# NDC80 – Kinetochore protein NDC80 in Saccharomyces cerevisiae

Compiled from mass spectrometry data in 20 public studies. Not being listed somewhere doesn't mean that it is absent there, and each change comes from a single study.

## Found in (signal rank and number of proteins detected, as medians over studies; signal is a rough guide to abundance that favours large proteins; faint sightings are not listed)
cultured cells [rank 2000 of 3900 (12 studies, middle half 1700 to 2200)]

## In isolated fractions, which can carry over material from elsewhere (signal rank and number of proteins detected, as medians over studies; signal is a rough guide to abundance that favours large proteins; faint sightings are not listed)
cultured cells, chromatin [rank 500 of 4600 (1 study)]

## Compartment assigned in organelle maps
nucleus [yeast cells]

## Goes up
Hsf1 depletion with Msn2/Msn4 deletion vs control strain, at 42 °C for 30 min [Saccharomyces cerevisiae anchor-away strain cells]: 2.1x (n=3)

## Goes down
46 °C for 30 min vs 25 °C [soluble fraction of Saccharomyces cerevisiae cultures]: quantified only in 25 °C (n=3)

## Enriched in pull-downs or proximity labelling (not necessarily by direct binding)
HA-PUB1 WT pull-down vs background control pull-down [anti-HA pull-downs from Saccharomyces cerevisiae cell lysates]: 3.7x (n=5)
Sgo1-6His-3Flag pull-down vs untagged control [affinity purifications of Sgo1-6His-3Flag from Saccharomyces cerevisiae cells arrested in benomyl vs affinity purifications from Saccharomyces cerevisiae cells arrested in benomyl]: quantified only in wild-type Sgo1 (n=3)
Sgo1-FLAG pull-down vs untagged control [anti-FLAG pull-downs of Sgo1-6His-3FLAG from benomyl-arrested Saccharomyces cerevisiae cells vs anti-FLAG pull-downs of untagged Sgo1 from benomyl-arrested Saccharomyces cerevisiae cells]: 13x (n=5)

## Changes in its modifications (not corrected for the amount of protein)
T54 phosphorylation (P40460): 8 days of starvation vs exponential growth, both untreated [Saccharomyces cerevisiae cells grown in SD medium]: 2.8x lower (n=3)
T54 phosphorylation (P40460): starvation vs exponential growth [Saccharomyces cerevisiae BY4741 cells]: 5.2x lower (n=2)